# Protein content of the right striatum in young adult male C57BL/6J mice (rows 1–372 of 4467)

Right striata were taken from 42-day-old wild-type male mice for a study of molecular differences between the brain's two hemispheres. This basal ganglia nucleus is made up mostly of medium spiny neurons that carry D1 or D2 dopamine receptors. Dissection order was switched between batches, each specimen combined tissue from two mice, and proteins were quantified by label-free mass spectrometry.

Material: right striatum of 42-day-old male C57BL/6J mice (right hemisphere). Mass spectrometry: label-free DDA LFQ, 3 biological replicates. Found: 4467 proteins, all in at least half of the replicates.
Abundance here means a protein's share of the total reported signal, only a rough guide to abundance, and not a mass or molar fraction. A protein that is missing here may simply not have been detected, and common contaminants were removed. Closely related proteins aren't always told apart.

  Tuba1a/Tuba3a Tubulin alpha-1A chain	1.7%
  Ckb Creatine kinase B-type	1.4%
  Tubb4b Tubulin beta-4B chain	1.4%
  Atp1a3 Sodium/potassium-transporting ATPase subunit alpha-3	1.3%
  Actg1 Actin, cytoplasmic 2	1.3%
  Sptan1 Spna2 protein	1.3%
  Atp5f1b ATP synthase F(1) complex catalytic subunit beta, mitochondrial	1.2%
  Hba Hemoglobin subunit alpha	1%
  Dpysl2 Dihydropyrimidinase-related protein 2	0.96%
  Mbp Myelin basic protein	0.89%
  Cltc Clathrin heavy chain 1	0.87%
  Atp5f1a ATP synthase F(1) complex subunit alpha, mitochondrial	0.86%
  Cnp 2',3'-cyclic-nucleotide 3'-phosphodiesterase	0.81%
  Sptbn1 Spectrin beta chain, non-erythrocytic 1	0.81%
  Gapdh Glyceraldehyde-3-phosphate dehydrogenase	0.79%
  Aco2 Aconitate hydratase, mitochondrial	0.79%
  Stxbp1 Syntaxin-binding protein 1	0.76%
  Hbbt1 Beta-globin	0.75%
  Eno2 Gamma-enolase	0.75%
  Pkm Pyruvate kinase PKM	0.72%
  Hspa8 Heat shock cognate 71 kDa protein	0.7%
  Calm3/Calm2/Calm1/… Calmodulin-3	0.66%
  Aldoa Fructose-bisphosphate aldolase A	0.63%
  Syn1 Synapsin-1	0.61%
  Mdh2 Malate dehydrogenase, mitochondrial	0.6%
  Eno1 Alpha-enolase	0.57%
  Ppp3ca Protein phosphatase 3 catalytic subunit alpha	0.56%
  Slc25a4 ADP/ATP translocase 1	0.52%
  Ywhaz 14-3-3 protein zeta/delta	0.51%
  Tubb3 Tubulin beta-3 chain	0.49%
  Tpi1 Triosephosphate isomerase	0.49%
  Basp1 Brain acid soluble protein 1	0.49%
  Ywhae 14-3-3 protein epsilon	0.48%
  Atp6v1a V-type proton ATPase catalytic subunit A	0.47%
  Cfl1 Cofilin-1	0.46%
  Slc1a2 Excitatory amino acid transporter 2	0.46%
  Camk2b Calcium/calmodulin-dependent protein kinase type II subunit beta	0.44%
  Dnm1 Dynamin-1	0.43%
  Nefm Neurofilament medium polypeptide	0.43%
  Gpi Glucose-6-phosphate isomerase	0.42%
  Camk2a Calcium/calmodulin-dependent protein kinase type II subunit alpha	0.41%
  Pgk1 Phosphoglycerate kinase 1	0.41%
  Plp1 Myelin proteolipid protein	0.4%
  Pgam1 Phosphoglycerate mutase 1	0.39%
  Gnao1 Guanine nucleotide-binding protein G(o) subunit alpha	0.39%
  Hsp90ab1 Heat shock protein HSP 90-beta	0.38%
  Tubb2b Tubulin beta-2B chain	0.38%
  Atp1b1 Sodium/potassium-transporting ATPase subunit beta-1	0.36%
  Nsf Vesicle-fusing ATPase	0.35%
  Crmp1 Crmp1 protein	0.35%
  Map1a Microtubule-associated protein 1A	0.34%
  Dync1h1 Cytoplasmic dynein 1 heavy chain 1	0.34%
  Got2 Aspartate aminotransferase, mitochondrial	0.34%
  Mtco2 Cytochrome c oxidase subunit 2	0.33%
  Abat 4-aminobutyrate aminotransferase, mitochondrial	0.33%
  Got1 Aspartate aminotransferase, cytoplasmic	0.32%
  Actn1 Alpha actinin 1a	0.32%
  Mdh1 Malate dehydrogenase, cytoplasmic	0.32%
  Vdac1 Non-selective voltage-gated ion channel VDAC1	0.32%
  Ppia Peptidyl-prolyl cis-trans isomerase A	0.32%
  Gnb1 Guanine nucleotide-binding protein G(I)/G(S)/G(T) subunit beta-1	0.31%
  Ywhag 14-3-3 protein gamma	0.3%
  Hist1h2bp/H2bc12/H2bc3/… Histone H2B type 1-P	0.3%
  Glul Glutamine synthetase	0.29%
  Nefl Neurofilament light polypeptide	0.29%
  Gap43 Neuromodulin	0.29%
  Cox5a Cytochrome c oxidase subunit 5A, mitochondrial	0.29%
  Ckmt1 Creatine kinase U-type, mitochondrial	0.28%
  Cs Citrate synthase, mitochondrial	0.28%
  Tuba4a Tubulin alpha-4A chain	0.28%
  Ina Alpha-internexin	0.27%
  Uchl1 Ubiquitin carboxyl-terminal hydrolase isozyme L1	0.27%
  Hk1 Hexokinase-1	0.26%
  Tubb4a Tubulin beta-4A chain	0.26%
  Ldhb L-lactate dehydrogenase B chain	0.26%
  Atp6v1b2 V-type proton ATPase subunit B, brain isoform	0.26%
  Pebp1 Phosphatidylethanolamine-binding protein 1	0.26%
  Ppp2r1a Serine/threonine-protein phosphatase 2A 65 kDa regulatory subunit A alpha isoform	0.25%
  Hist1h2ap/Hist1h2ao/Hist1h2an/… Histone H2A type 1-P	0.25%
  Snap91 Clathrin coat assembly protein AP180	0.24%
  Ap2b1 AP-2 complex subunit beta	0.24%
  Syn2 Synapsin-2	0.24%
  Map2 Microtubule-associated protein 2	0.24%
  Atp2b1 Plasma membrane calcium-transporting ATPase 1	0.23%
  Eef1a1 Elongation factor 1-alpha 1	0.23%
  Syt1 Synaptotagmin-1	0.23%
  Hsp90aa1 Heat shock protein HSP 90-alpha	0.22%
  Ncam1 Neural cell adhesion molecule 1	0.22%
  Ank2 Ankyrin-2	0.22%
  Snca Alpha-synuclein	0.21%
  Tubb5 Tubulin beta-5 chain	0.21%
  Hspd1 60 kDa heat shock protein, mitochondrial	0.21%
  Uqcrc1 Cytochrome b-c1 complex subunit 1, mitochondrial	0.21%
  Uba1 Ubiquitin-like modifier-activating enzyme 1	0.2%
  Atp1a1 Sodium/potassium-transporting ATPase subunit alpha-1	0.2%
  Atp1a2 Sodium/potassium-transporting ATPase subunit alpha-2	0.2%
  Map1b Microtubule-associated protein 1B	0.2%
  Sptbn2 Spectrin beta chain	0.19%
  Pcmt1 Protein-L-isoaspartate(D-aspartate) O-methyltransferase	0.19%
  Atp5pd ATP synthase peripheral stalk subunit d, mitochondrial	0.18%
  Alb Albumin	0.18%
  Vcp Transitional endoplasmic reticulum ATPase	0.17%
  Septin5 Septin-5	0.17%
  Ppp3r1 Calcineurin subunit B type 1	0.17%
  Uqcrc2 Cytochrome b-c1 complex subunit 2, mitochondrial	0.17%
  Ppp1r1b Protein phosphatase 1 regulatory subunit 1B	0.17%
  Gdi1 Rab GDP dissociation inhibitor alpha	0.17%
  Thy1 Thy-1 membrane glycoprotein	0.17%
  Ndufs1 NADH-ubiquinone oxidoreductase 75 kDa subunit, mitochondrial	0.17%
  Dpysl3 Dihydropyrimidinase-related protein 3	0.17%
  Atp5po ATP synthase peripheral stalk subunit OSCP, mitochondrial	0.17%
  Ldha L-lactate dehydrogenase A chain	0.16%
  Snap25 Synaptosomal-associated protein 25	0.16%
  Septin7 Septin-7	0.16%
  Eef1a2 Elongation factor 1-alpha 2	0.16%
  Arf3 ADP-ribosylation factor 3	0.16%
  Oxct1 Succinyl-CoA:3-ketoacid coenzyme A transferase 1, mitochondrial	0.16%
  Ap2a1 AP-2 complex subunit alpha-1	0.16%
  Pacsin1 Protein kinase C and casein kinase substrate in neurons protein 1	0.15%
  Slc25a12 Electrogenic aspartate/glutamate antiporter SLC25A12, mitochondrial	0.15%
  Map6 Microtubule-associated protein 6	0.15%
  Cntn1 Contactin-1	0.15%
  Dpysl5 Dihydropyrimidinase-related protein 5	0.15%
  Sdha Succinate dehydrogenase [ubiquinone] flavoprotein subunit, mitochondrial	0.15%
  Atp5f1d ATP synthase F(1) complex subunit delta, mitochondrial	0.15%
  Bsn Protein bassoon	0.15%
  Idh3a Isocitrate dehydrogenase [NAD] subunit alpha, mitochondrial	0.15%
  Cap1 Adenylyl cyclase-associated protein 1	0.15%
  Actb Uncharacterized protein	0.15%
  Cox4i1 Cytochrome c oxidase subunit 4 isoform 1, mitochondrial	0.14%
  Stx1b Syntaxin-1B	0.14%
  Gdi2 Rab GDP dissociation inhibitor beta	0.14%
  Hspa4 Heat shock 70 kDa protein 4	0.14%
  Atp2a2 Sarcoplasmic/endoplasmic reticulum calcium ATPase 2	0.14%
  Glud1 Glutamate dehydrogenase 1, mitochondrial	0.14%
  H4c1 Histone H4	0.14%
  Aldoc Fructose-bisphosphate aldolase C	0.14%
  Myh10 Myosin-10	0.14%
  Hpca Neuron-specific calcium-binding protein hippocalcin	0.14%
  Plcb1 1-phosphatidylinositol 4,5-bisphosphate phosphodiesterase beta-1	0.14%
  Nme2 Nucleoside diphosphate kinase B	0.13%
  Pdha1 Pyruvate dehydrogenase E1 component subunit alpha, somatic form, mitochondrial	0.13%
  Tuba1b Tubulin alpha-1B chain	0.13%
  Slc25a3 Solute carrier family 25 member 3	0.13%
  Atp6v0a1 V-type proton ATPase 116 kDa subunit a 1	0.13%
  Gda Guanine deaminase	0.13%
  Rtn1 Reticulon-1	0.13%
  Sod1 Superoxide dismutase [Cu-Zn]	0.13%
  Pcp4 Calmodulin regulator protein PCP4	0.13%
  Ndufa10 NADH dehydrogenase [ubiquinone] 1 alpha subcomplex subunit 10, mitochondrial	0.13%
  Dld Dihydrolipoyl dehydrogenase, mitochondrial	0.13%
  Gnb2 Guanine nucleotide-binding protein G(I)/G(S)/G(T) subunit beta-2	0.13%
  Acat1 Acetyl-CoA acetyltransferase, mitochondrial	0.13%
  Hnrnpa2b1 Heterogeneous nuclear ribonucleoproteins A2/B1	0.12%
  Ncdn Neurochondrin	0.12%
  Ndrg2 Protein NDRG2	0.12%
  Plec Plectin	0.12%
  Fh Fumarate hydratase, mitochondrial	0.12%
  Prdx5 Peroxiredoxin-5, mitochondrial	0.12%
  Prkar2b cAMP-dependent protein kinase type II-beta regulatory subunit	0.12%
  Mif Macrophage migration inhibitory factor	0.12%
  Mapt Microtubule-associated protein tau	0.12%
  Dnm1l Dynamin-1-like protein	0.12%
  Ap2a2 AP-2 complex subunit alpha-2	0.12%
  Gpm6a Neuronal membrane glycoprotein M6-a	0.12%
  Fscn1 Fascin	0.12%
  Rabep1 Rab GTPase-binding effector protein 1	0.12%
  Syngap1 Ras/Rap GTPase-activating protein SynGAP	0.12%
  Ywhab 14-3-3 protein beta/alpha	0.12%
  Ogdh 2-oxoglutarate dehydrogenase complex component E1	0.12%
  Cox6a1 Cytochrome c oxidase subunit 6A1, mitochondrial	0.12%
  Tomm70 Mitochondrial import receptor subunit TOM70	0.12%
  Ndufv1 NADH dehydrogenase [ubiquinone] flavoprotein 1, mitochondrial	0.12%
  Mag Myelin-associated glycoprotein	0.11%
  Eef2 Elongation factor 2	0.11%
  Fkbp1a Peptidyl-prolyl cis-trans isomerase FKBP1A	0.11%
  Usp5 Ubiquitin carboxyl-terminal hydrolase 5	0.11%
  Immt MICOS complex subunit Mic60	0.11%
  Slc25a5 ADP/ATP translocase 2	0.11%
  Gstm1 Glutathione S-transferase Mu 1	0.11%
  Phb1 Prohibitin 1	0.11%
  Atp6v1c1 V-type proton ATPase subunit C 1	0.11%
  Napb Beta-soluble NSF attachment protein	0.11%
  Tubb2a Tubulin beta-2A chain	0.11%
  Tnr Tenascin-R	0.11%
  Ppp1ca Serine/threonine-protein phosphatase PP1-alpha catalytic subunit	0.11%
  Sirt2 NAD-dependent protein deacetylase sirtuin-2	0.11%
  Calr Calreticulin	0.11%
  Add1 Alpha-adducin	0.11%
  Prdx2 Peroxiredoxin-2	0.11%
  Prdx6 Peroxiredoxin-6	0.11%
  Ywhaq 14-3-3 protein theta	0.11%
  Rtn4 Reticulon-4	0.11%
  Gls Glutaminase kidney isoform, mitochondrial	0.1%
  Dlg4 Disks large homolog 4	0.1%
  Fasn Fatty acid synthase	0.1%
  Tppp Tubulin polymerization-promoting protein	0.1%
  Npepps Puromycin-sensitive aminopeptidase	0.1%
  Pde1b Dual specificity calcium/calmodulin-dependent 3',5'-cyclic nucleotide phosphodiesterase 1B	0.1%
  Idh3b Isocitrate dehydrogenase	0.1%
  Tmsb4x Thymosin beta-4	0.1%
  Atp2b2 Plasma membrane calcium-transporting ATPase 2	0.1%
  Epb41l3 Band 4.1-like protein 3	0.1%
  Tkt Transketolase	0.1%
  Rap1gds1 Rap1 GTPase-GDP dissociation stimulator 1	0.098%
  Cadm2 Cell adhesion molecule 2	0.098%
  Pfkm ATP-dependent 6-phosphofructokinase, muscle type	0.098%
  Mapk1 Mitogen-activated protein kinase 1	0.096%
  Camkv CaM kinase-like vesicle-associated protein	0.096%
  Nptn Neuroplastin	0.096%
  Gstp1/Gstp2 Glutathione S-transferase P 1	0.095%
  Myo5a Unconventional myosin-Va	0.093%
  Scrn1 Secernin-1	0.093%
  Prkcb Protein kinase C beta type	0.093%
  Ca2 Carbonic anhydrase 2	0.092%
  Dpysl4 Dihydropyrimidinase-related protein 4	0.092%
  Tufm Elongation factor Tu, mitochondrial	0.092%
  Hmgb1 High mobility group protein B1	0.092%
  Uqcrfs1 Cytochrome b-c1 complex subunit Rieske, mitochondrial	0.092%
  Stx1a Syntaxin-1A	0.092%
  Arhgdia Rho GDP-dissociation inhibitor 1	0.091%
  Bin1 Myc box-dependent-interacting protein 1	0.09%
  Sh3gl2 Endophilin-A1	0.09%
  Actn2 Alpha-actinin-2	0.09%
  Opa1 Dynamin-like GTPase OPA1, mitochondrial	0.09%
  Atp6v1e1 V-type proton ATPase subunit E 1	0.09%
  Amph Amphiphysin	0.089%
  Hspa9 Stress-70 protein, mitochondrial	0.089%
  Hspa12a Heat shock 70 kDa protein 12A	0.088%
  Synj1 Synaptojanin-1	0.088%
  Pde10a cAMP and cAMP-inhibited cGMP 3',5'-cyclic phosphodiesterase 10A	0.087%
  Sfxn3 Sideroflexin-3	0.087%
  Slc1a3 Excitatory amino acid transporter 1	0.086%
  Dlat Dihydrolipoyllysine-residue acetyltransferase component of pyruvate dehydrogenase complex, mitochondrial	0.086%
  Prdx1 Peroxiredoxin-1	0.086%
  Pc Pyruvate carboxylase, mitochondrial	0.086%
  Ap2m1 AP-2 complex subunit mu	0.085%
  Sod2 Superoxide dismutase [Mn], mitochondrial	0.085%
  Gng7 Guanine nucleotide-binding protein G(I)/G(S)/G(O) subunit gamma-7	0.084%
  Pclo Protein piccolo	0.084%
  Dmxl2 DmX-like protein 2	0.084%
  Hsph1 Heat shock protein 105 kDa	0.084%
  Hnrnpa3 Heterogeneous nuclear ribonucleoprotein A3	0.084%
  Rps27a Ubiquitin-ribosomal protein eS31 fusion protein	0.084%
  Vsnl1 Visinin-like protein 1	0.082%
  Add2 Beta-adducin	0.082%
  Cand1 Cullin-associated NEDD8-dissociated protein 1	0.082%
  Ndufa4 Cytochrome c oxidase subunit NDUFA4	0.082%
  Coro1a Coronin-1A	0.081%
  Pde2a cGMP-dependent 3',5'-cyclic phosphodiesterase	0.081%
  Ndufs2 NADH dehydrogenase [ubiquinone] iron-sulfur protein 2, mitochondrial	0.081%
  2010300C02Rik RIKEN cDNA 2010300C02 gene	0.08%
  Itpr1 Inositol 1,4,5-trisphosphate-gated calcium channel ITPR1	0.08%
  Tpm3 Tropomyosin alpha-3 chain	0.08%
  Nefh Neurofilament heavy polypeptide	0.08%
  Actr3 Actin-related protein 3	0.08%
  Slc8a2 Sodium/calcium exchanger 2	0.08%
  Nfasc Neurofascin	0.079%
  Pdhb Pyruvate dehydrogenase E1 component subunit beta, mitochondrial	0.079%
  Ppp2ca Serine/threonine-protein phosphatase 2A catalytic subunit alpha isoform	0.078%
  Canx Calnexin	0.078%
  Matr3 Matrin-3	0.078%
  Stip1 Stress-induced-phosphoprotein 1	0.077%
  Acly ATP-citrate synthase	0.077%
  Akap5 A-kinase anchor protein 5	0.077%
  Pfkp ATP-dependent 6-phosphofructokinase, platelet type	0.077%
  Aldh1a1 Aldehyde dehydrogenase 1A1	0.077%
  Atp6v0d1 V-type proton ATPase subunit d 1	0.077%
  Nckap1 Nck-associated protein 1	0.076%
  Fat3 Protocadherin Fat 3	0.076%
  Crym Ketimine reductase mu-crystallin	0.075%
  H3-3a/H3-5 Histone H3.3	0.075%
  Hnrnpk Heterogeneous nuclear ribonucleoprotein K	0.075%
  Baiap2 BAR/IMD domain-containing adapter protein 2	0.074%
  Hspa5 Endoplasmic reticulum chaperone BiP	0.074%
  Thrap3 Thyroid hormone receptor-associated protein 3	0.074%
  Sucla2 Succinate--CoA ligase [ADP-forming] subunit beta, mitochondrial	0.074%
  Pygb Glycogen phosphorylase, brain form	0.073%
  Hnrnpu Heterogeneous nuclear ribonucleoprotein U	0.071%
  Pdia3 Protein disulfide-isomerase A3	0.071%
  Pdxk Pyridoxal kinase	0.071%
  Cycs Cytochrome c, somatic	0.071%
  Sncb Beta-synuclein	0.07%
  Gpd2 Glycerol-3-phosphate dehydrogenase, mitochondrial	0.07%
  Dnajc6 Auxilin	0.07%
  Hsp90b1 Endoplasmin	0.069%
  Cox5b Cytochrome c oxidase subunit 5B, mitochondrial	0.069%
  Septin11 Septin-11	0.069%
  Ndufa9 NADH dehydrogenase [ubiquinone] 1 alpha subcomplex subunit 9, mitochondrial	0.068%
  Phf24 PHD finger protein 24	0.068%
  Rab3a Ras-related protein Rab-3A	0.067%
  Ap1b1 AP-1 complex subunit beta-1	0.067%
  Map2k1 Dual specificity mitogen-activated protein kinase kinase 1	0.067%
  Cyc1 Cytochrome c1, heme protein, mitochondrial	0.067%
  Pafah1b2 Platelet-activating factor acetylhydrolase IB subunit alpha2	0.067%
  Aldh5a1 Succinate-semialdehyde dehydrogenase, mitochondrial	0.067%
  Septin3 Neuronal-specific septin-3	0.066%
  Atp5f1c ATP synthase F(1) complex subunit gamma, mitochondrial	0.066%
  Rtn3 Reticulon-3	0.066%
  Vdac2 Non-selective voltage-gated ion channel VDAC2	0.065%
  Hspe1 10 kDa heat shock protein, mitochondrial	0.065%
  Atp6v1h V-type proton ATPase subunit H	0.065%
  Ppp2r2a Serine/threonine-protein phosphatase 2A 55 kDa regulatory subunit B alpha isoform	0.065%
  Slc12a5 Solute carrier family 12 member 5	0.065%
  Cend1 Cell cycle exit and neuronal differentiation protein 1	0.064%
  Srcin1 SRC kinase signaling inhibitor 1	0.064%
  Cadps Calcium-dependent secretion activator 1	0.064%
  Slc3a2 Amino acid transporter heavy chain SLC3A2	0.063%
  Ogdhl Ogdhl protein	0.063%
  Gnal Guanine nucleotide-binding protein G(olf) subunit alpha	0.063%
  Th Tyrosine 3-monooxygenase	0.063%
  Ak1 Adenylate kinase isoenzyme 1	0.062%
  Atp5pb ATP synthase peripheral stalk subunit b, mitochondrial	0.062%
  Slc25a22 Mitochondrial glutamate carrier 1	0.061%
  Dbn1 Drebrin	0.061%
  Cox6b1 Cytochrome c oxidase subunit 6B1	0.061%
  Gatd3 Glutamine amidotransferase-like class 1 domain-containing protein 3, mitochondrial	0.061%
  Ctnna2 Catenin alpha-2	0.061%
  Hnrnpl Heterogeneous nuclear ribonucleoprotein L	0.06%
  Calb1 Calbindin	0.06%
  Wdr1 WD repeat-containing protein 1	0.06%
  Idh3g Isocitrate dehydrogenase [NAD] subunit gamma 1, mitochondrial	0.06%
  Cadm3 Cell adhesion molecule 3	0.06%
  Dnajc13 DnaJ heat shock protein family (Hsp40) member C13	0.06%
  Syp Synaptophysin	0.059%
  Anxa6 Annexin	0.059%
  Vapa Vesicle-associated membrane protein-associated protein A	0.059%
  Dlst Dihydrolipoyllysine-residue succinyltransferase component of 2-oxoglutarate dehydrogenase complex, mitochondrial	0.059%
  Atp6v1g2 V-type proton ATPase subunit G 2	0.059%
  Hspa4l Heat shock 70 kDa protein 4L	0.059%
  Cct3 T-complex protein 1 subunit gamma	0.058%
  Shank3 SH3 and multiple ankyrin repeat domains protein 3	0.058%
  Ddah1 N(G),N(G)-dimethylarginine dimethylaminohydrolase 1	0.058%
  Cplx2 Complexin-2	0.058%
  Park7 Parkinson disease protein 7 homolog	0.057%
  Prkcg Protein kinase C gamma type	0.057%
  Ppp1r7 Protein phosphatase 1 regulatory subunit 7	0.057%
  Ndufs3 NADH dehydrogenase [ubiquinone] iron-sulfur protein 3, mitochondrial	0.057%
  Ppp1r9a Protein phosphatase 1, regulatory (inhibitor) subunit 9A	0.057%
  Nrgn Neurogranin	0.057%
  Otub1 Ubiquitin thioesterase OTUB1	0.056%
  Septin8 Septin-8	0.055%
  Epb41l1 Band 4.1-like protein 1	0.055%
  Mtpn Myotrophin	0.055%
  Sirpa Tyrosine-protein phosphatase non-receptor type substrate 1	0.055%
  Cyfip2 Cytoplasmic FMR1-interacting protein 2	0.055%
  Alcam CD166 antigen	0.055%
  Adcy5 Adenylate cyclase type 5	0.054%
  Cap2 Adenylyl cyclase-associated protein 2	0.054%
  Cyrib CYFIP-related Rac1 interactor B	0.054%
  Arpc2 Actin-related protein 2/3 complex subunit 2	0.054%
  Hint1 Adenosine 5'-monophosphoramidase HINT1	0.054%
  Pcbp1 Poly(rC)-binding protein 1	0.054%
  Nipsnap1 Protein NipSnap homolog 1	0.053%
  Rph3a Rabphilin-3A	0.053%
  Dbi Acyl-CoA-binding protein	0.053%
  Synpo Synaptopodin	0.053%
  Dlg2 Disks large homolog 2	0.053%
  Gphn Gephyrin	0.053%
  Ywhah 14-3-3 protein eta	0.053%
  Cct2 T-complex protein 1 subunit beta	0.053%
  Dctn1 Dynactin subunit 1	0.052%
  Dgkb Diacylglycerol kinase beta	0.052%
  Suclg1 Succinate--CoA ligase [ADP/GDP-forming] subunit alpha, mitochondrial	0.052%
  Mog Myelin-oligodendrocyte glycoprotein	0.052%
  Homer1 Homer protein homolog 1	0.052%
  Actr2 Actin-related protein 2	0.052%
  Tubb6 Tubulin beta-6 chain	0.052%
  Cct5 T-complex protein 1 subunit epsilon	0.052%
  Phyhip Phytanoyl-CoA hydroxylase-interacting protein	0.051%
  Kpnb1 Importin subunit beta-1	0.051%
  Sv2a Synaptic vesicle glycoprotein 2A	0.051%

Among the most abundant proteins are tubulins, creatine kinase B, the neuronal sodium pump subunit Atp1a3 and synaptic machinery such as syntaxin-binding protein 1 and dynamin-1. CaMKII subunits and calcineurin sit high, in keeping with the calcium signalling of striatal neurons. Blood left in the unperfused tissue accounts for the high hemoglobin, and myelin proteins reflect the white-matter bundles crossing the striatum.